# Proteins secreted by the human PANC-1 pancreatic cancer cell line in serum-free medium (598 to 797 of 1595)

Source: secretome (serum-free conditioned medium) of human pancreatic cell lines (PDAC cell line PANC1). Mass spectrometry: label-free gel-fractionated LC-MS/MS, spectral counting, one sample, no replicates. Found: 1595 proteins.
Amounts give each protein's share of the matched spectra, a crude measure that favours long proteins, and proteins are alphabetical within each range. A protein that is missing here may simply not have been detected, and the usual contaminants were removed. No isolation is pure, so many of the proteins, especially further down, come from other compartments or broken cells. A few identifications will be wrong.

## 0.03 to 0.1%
gene name,protein,usual location
ANP32B,Acidic leucine-rich nuclear phosphoprotein 32 family member B,nucleus and cytoplasm
BAIAP2L1,BAR/IMD domain-containing adapter protein 2-like 1,cytoplasm and cytoskeleton
BLVRB,Flavin reductase (NADPH),cytoplasm
BTD,Biotinidase,secreted and extracellular space
CAPZA2,F-actin-capping protein subunit alpha-2,
CAST,Calpastatin,
CFL2,Cofilin-2,nucleus and cytoplasm
CTSA,Lysosomal protective protein,lysosome
CUL1,Cullin-1,
CYRIB,CYFIP-related Rac1 interactor B,membrane and mitochondrion
DCTN2,Dynactin subunit 2,cytoplasm and cytoskeleton
GLOD4,Glyoxalase domain-containing protein 4,mitochondrion
GNB2,Guanine nucleotide-binding protein G(I)/G(S)/G(T) subunit beta-2,cytoplasm and perinuclear region
HEG1,Protein HEG homolog 1,cell membrane and cell junction
HMGA1,High mobility group protein HMG-I/HMG-Y,nucleus and chromosome
ITPA,Inosine triphosphate pyrophosphatase,cytoplasm
LIPG,Endothelial lipase,secreted
MIF,Macrophage migration inhibitory factor,secreted and cytoplasm
NAA10/NAA11,N-alpha-acetyltransferase 10,cytoplasm and nucleus
NUDT5,ADP-sugar pyrophosphatase,nucleus
PAFAH1B1,Platelet-activating factor acetylhydrolase IB subunit beta,cytoplasm and cytoskeleton
PIN1/PIN1P1,Peptidyl-prolyl cis-trans isomerase NIMA-interacting 1,nucleus and cytoplasm
POFUT1,GDP-fucose protein O-fucosyltransferase 1,endoplasmic reticulum
PSMB6,Proteasome subunit beta type-6,cytoplasm and nucleus
RCC2,Protein RCC2,nucleus and nucleolus
RGMB,Repulsive guidance molecule B,cell membrane and membrane raft
RRAS2,Ras-related protein R-Ras2,cell membrane and Golgi
RUVBL1,RuvB-like 1,nucleus and nucleoplasm
S100A11,Protein S100-A11,cytoplasm and nucleus
SERPINA3,Alpha-1-antichymotrypsin,secreted
SET/SETSIP,Protein SET,cytoplasm and cytosol
SH3BGRL,Adapter SH3BGRL,cytoplasm and cytosol
SLC29A1,Equilibrative nucleoside transporter 1,basolateral cell membrane and apical cell membrane
ST13/ST13P5/ST13P4,Hsc70-interacting protein,cytoplasm
STAM,Signal transducing adapter molecule 1,cytoplasm and early endosome membrane
STAT3,Signal transducer and activator of transcription 3,cytoplasm and nucleus
TATDN1,Deoxyribonuclease TATDN1,nucleus
TPD52L2,Tumor protein D54,
TWF1,Twinfilin-1,cytoplasm and cytoskeleton
UBE2K,Ubiquitin-conjugating enzyme E2 K,cytoplasm
UBE2L3,Ubiquitin-conjugating enzyme E2 L3,nucleus and cytoplasm
UTRN/RNF20,Utrophin,postsynaptic cell membrane and cytoplasm
VAT1,Synaptic vesicle membrane protein VAT-1 homolog,cytoplasm and mitochondrion
VBP1,Prefoldin subunit 3,cytoplasm and nucleus
XPOT,Exportin-T,nucleus and cytoplasm

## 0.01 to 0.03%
gene name,description,usual location
ACACA,Acetyl-CoA carboxylase 1,cytoplasm and cytosol
ACAT2,"Acetyl-CoA acetyltransferase, cytosolic",cytoplasm and cytosol
ADAM17,Disintegrin and metalloproteinase domain-containing protein 17,cell membrane
ADGRE5,Adhesion G protein-coupled receptor E5,cell membrane and secreted
ADH5,Alcohol dehydrogenase class-3,cytoplasm
ADSL,Adenylosuccinate lyase,
AIMP1,Aminoacyl tRNA synthase complex-interacting multifunctional protein 1,nucleus and cytoplasm
AK1/AK5,Adenylate kinase isoenzyme 1,cytoplasm
AK2,"Adenylate kinase 2, mitochondrial",mitochondrion
AMIGO2,Amphoterin-induced protein 2,cell membrane and nucleus
ANG,Angiogenin,secreted and nucleus
ARF1/ARF3,ADP-ribosylation factor 1,Golgi and synapse
ARPC4,Actin-related protein 2/3 complex subunit 4,cytoplasm and cytoskeleton
B4GALT1,"Beta-1,4-galactosyltransferase 1",Golgi and cell membrane
CAB39,Calcium-binding protein 39,cytoplasm
CAPN1,Calpain-1 catalytic subunit,cytoplasm and cell membrane
CAPN2,Calpain-2 catalytic subunit,cytoplasm and cell membrane
CARHSP1,Calcium-regulated heat-stable protein 1,cytoplasm and p-body
CD55,Complement decay-accelerating factor,cell membrane and secreted
CDC37,Hsp90 co-chaperone Cdc37,cytoplasm
CDC42,Cell division control protein 42 homolog,cell membrane and cytoplasm
CDV3,Protein CDV3 homolog,cytoplasm
CFB,Complement factor B,secreted and cell surface
CFD,Complement factor D,secreted
CHORDC1,Cysteine and histidine-rich domain-containing protein 1,
CHST14,Carbohydrate sulfotransferase 14,Golgi
CLN5,Bis(monoacylglycero)phosphate synthase CLN5,lysosome and membrane
COL7A1,Collagen alpha-1(VII) chain,secreted and extracellular space
COMP,Cartilage oligomeric matrix protein,secreted and extracellular space
CTSH,Pro-cathepsin H,lysosome
CTSL/CTSL3P,Procathepsin L,lysosome and apical cell membrane
CX3CL1,Fractalkine,cell membrane and secreted
CZIB,CXXC motif containing zinc binding protein,
DBNL,Drebrin-like protein,cytoplasm and cytoskeleton
DPYSL2,Dihydropyrimidinase-related protein 2,cytoplasm and cytosol
DSG2,Desmoglein-2,cell membrane and cell junction
DYNLL1,"Dynein light chain 1, cytoplasmic",cytoplasm and cytoskeleton
EDN1,Endothelin-1,secreted
EIF2B1,Translation initiation factor eIF2B subunit alpha,cytoplasm and cytosol
EIF3E,Eukaryotic translation initiation factor 3 subunit E,cytoplasm and nucleus
EIF3F,Eukaryotic translation initiation factor 3 subunit F,cytoplasm
EIF3I,Eukaryotic translation initiation factor 3 subunit I,cytoplasm
EIF3L,Eukaryotic translation initiation factor 3 subunit L,cytoplasm
EIF6,Eukaryotic translation initiation factor 6,cytoplasm and nucleus
ELOB,Elongin-B,nucleus
ELOC,Elongin-C,nucleus
ERP29,Endoplasmic reticulum resident protein 29,endoplasmic reticulum and melanosome
FAM234A,Protein FAM234A,membrane
FDPS,Farnesyl pyrophosphate synthase,cytoplasm
FH,"Fumarate hydratase, mitochondrial",mitochondrion and cytoplasm
FUS,RNA-binding protein FUS,nucleus
G3BP1,Ras GTPase-activating protein-binding protein 1,cytoplasm and cytosol
GBA1,Lysosomal acid glucosylceramidase,lysosome
GFPT1/GFPT2,Glutamine--fructose-6-phosphate aminotransferase [isomerizing] 1,
GGCT,Gamma-glutamylcyclotransferase,
GLUD1/GLUD2,"Glutamate dehydrogenase 1, mitochondrial",mitochondrion and endoplasmic reticulum
GNG12,Guanine nucleotide-binding protein G(I)/G(S)/G(O) subunit gamma-12,cell membrane
GRHPR,Glyoxylate reductase/hydroxypyruvate reductase,
GSS,Glutathione synthetase,
GSTM3,Glutathione S-transferase Mu 3,cytoplasm
H4C1,Histone H4,nucleus and chromosome
HINT1,Adenosine 5'-monophosphoramidase HINT1,cytoplasm and nucleus
HPCAL1/HPCA,Hippocalcin-like protein 1,membrane
IDS,Iduronate 2-sulfatase,lysosome
ILF3,Interleukin enhancer-binding factor 3,nucleus and nucleolus
ITGB4,Integrin beta-4,cell membrane and cell junction
JPT2,Jupiter microtubule associated homolog 2,cytoplasm and nucleus
LMNB1,Lamin-B1,nucleus
MAGOHB,Protein mago nashi homolog 2,nucleus
MANBA,Beta-mannosidase,lysosome
MAT2B,Methionine adenosyltransferase 2 subunit beta,
MBTPS1,Membrane-bound transcription factor site-1 protease,endoplasmic reticulum and Golgi
MCTS1,Malignant T-cell-amplified sequence 1,cytoplasm
MTHFD1,"C-1-tetrahydrofolate synthase, cytoplasmic",cytoplasm
MTPN,Myotrophin,cytoplasm and nucleus
MYDGF,Myeloid-derived growth factor,secreted and endoplasmic reticulum
NAMPT,Nicotinamide phosphoribosyltransferase,nucleus and cytoplasm
NARS1,"Asparagine--tRNA ligase, cytoplasmic",cytoplasm
NCKAP1,Nck-associated protein 1,cell membrane and cell projection
NEDD8,Ubiquitin-like protein NEDD8,nucleus
NEU1,Sialidase-1,lysosome and cell membrane
NHERF1,Na(+)/H(+) exchange regulatory cofactor NHE-RF1,cytoplasm and apical cell membrane
NRAS,GTPase NRas,cell membrane and Golgi
NUDT21,Cleavage and polyadenylation specificity factor subunit 5,nucleus and cytoplasm
NUTF2,Nuclear transport factor 2,cytoplasm and cytosol
OLFML2A,Olfactomedin-like protein 2A,secreted
PAFAH1B3,Platelet-activating factor acetylhydrolase IB subunit alpha1,cytoplasm
PAK2,Serine/threonine-protein kinase PAK 2,cytoplasm and nucleus
PARP1,Poly [ADP-ribose] polymerase 1,chromosome and nucleus
PCBD1,Pterin-4-alpha-carbinolamine dehydratase,cytoplasm and nucleus
PCNA,Proliferating cell nuclear antigen,nucleus
PDCD10,Programmed cell death protein 10,cytoplasm and Golgi
PDCD6,Programmed cell death protein 6,endoplasmic reticulum and cytoplasmic vesicle
PDIA6,Protein disulfide-isomerase A6,endoplasmic reticulum and cell membrane
PFAS,Phosphoribosylformylglycinamidine synthase,cytoplasm
PNLIP,Pancreatic triacylglycerol lipase,secreted
POTEE/POTEF/POTEI/…,POTE ankyrin domain family member E,
PPP1CA,Serine/threonine-protein phosphatase PP1-alpha catalytic subunit,cytoplasm and nucleus
PRMT1/PRMT8,Protein arginine N-methyltransferase 1,nucleus and nucleoplasm
PRPS1,Ribose-phosphate pyrophosphokinase 1,
PTGDS,Prostaglandin-H2 D-isomerase,rough endoplasmic reticulum and nucleus
PTGR1,Prostaglandin reductase 1,cytoplasm
PXN,Paxillin,cytoplasm and cytoskeleton
PYGL,"Glycogen phosphorylase, liver form",cytoplasm and cytosol
QARS1,Glutamine--tRNA ligase,cytoplasm and cytosol
RAB10/RAB15,Ras-related protein Rab-10,cytoplasmic vesicle membrane and Golgi
RAB14,Ras-related protein Rab-14,recycling endosome and early endosome membrane
RAB35,Ras-related protein Rab-35,cell membrane and membrane
RANBP1,Ran-specific GTPase-activating protein,
RARS1,"Arginine--tRNA ligase, cytoplasmic",cytoplasm and cytosol
RBM3,RNA-binding protein 3,nucleus and cytoplasm
RCN1,Reticulocalbin-1,endoplasmic reticulum
RO60,RNA-binding protein RO60,cytoplasm
RPL30,Large ribosomal subunit protein eL30,cytoplasm
RPS4X,"Small ribosomal subunit protein eS4, X isoform",cytoplasm and nucleus
RPS8,Small ribosomal subunit protein eS8,cytoplasm and membrane
S100A4,Protein S100-A4,secreted and nucleus
SAE1,SUMO-activating enzyme subunit 1,nucleus
SARS1,"Serine--tRNA ligase, cytoplasmic",cytoplasm and nucleus
SBDS,Ribosome maturation protein SBDS,cytoplasm and nucleus
SCUBE3/SCUBE2/SCUBE1,"Signal peptide, CUB and EGF-like domain-containing protein 3",secreted and cell surface
SEMA3A,Semaphorin-3A,secreted
SERPINI1,Neuroserpin,secreted and cytoplasmic vesicle
SLC12A7/SLC12A5,Solute carrier family 12 member 7,cell membrane
SLC16A1,Monocarboxylate transporter 1,cell membrane and basolateral cell membrane
SLC2A1,"Solute carrier family 2, facilitated glucose transporter member 1",cell membrane and melanosome
SLC39A10,Zinc transporter ZIP10,cell membrane and apical cell membrane
SLK,STE20-like serine/threonine-protein kinase,cytoplasm
SNAP23,Synaptosomal-associated protein 23,cell membrane and synapse
SNRPD2,Small nuclear ribonucleoprotein Sm D2,cytoplasm and cytosol
SNRPN/SNRPB,Small nuclear ribonucleoprotein-associated protein N,nucleus
SSC5D,Soluble scavenger receptor cysteine-rich domain-containing protein SSC5D,secreted and cytoplasm
STRAP,Serine-threonine kinase receptor-associated protein,cytoplasm and nucleus
SUB1,Activated RNA polymerase II transcriptional coactivator p15,nucleus
TAGLN,Transgelin,cytoplasm
TGM2/TGM4,Protein-glutamine gamma-glutamyltransferase 2,cytoplasm and cytosol
THOP1,Thimet oligopeptidase,cytoplasm
THSD7A,Thrombospondin type-1 domain-containing protein 7A,cell membrane and cell projection
TMEM132A,Transmembrane protein 132A,Golgi and endoplasmic reticulum
TNFRSF12A,Tumor necrosis factor receptor superfamily member 12A,membrane
TPD52,Tumor protein D52,
TPM1,Tropomyosin alpha-1 chain,cytoplasm and cytoskeleton
TPP2,Tripeptidyl-peptidase 2,cytoplasm and nucleus
TXNDC17,Thioredoxin domain-containing protein 17,cytoplasm
UBE2M,NEDD8-conjugating enzyme Ubc12,
UBE2Z,Ubiquitin-conjugating enzyme E2 Z,cytoplasm and nucleus
UCHL3,Ubiquitin carboxyl-terminal hydrolase isozyme L3,cytoplasm
UGP2,UTP--glucose-1-phosphate uridylyltransferase,cytoplasm
UROD,Uroporphyrinogen decarboxylase,cytoplasm and cytosol
USP9X,Ubiquitin carboxyl-terminal hydrolase 9X,cytoplasm and cytosol
VARS1,Valine--tRNA ligase,
VEGFA,"Vascular endothelial growth factor A, long form",cytoplasm and nucleus
VGF,Neurosecretory protein VGF,secreted and cytoplasmic vesicle
VPS35,Vacuolar protein sorting-associated protein 35,cytoplasm and membrane
XYLT2,Xylosyltransferase 2,Golgi and secreted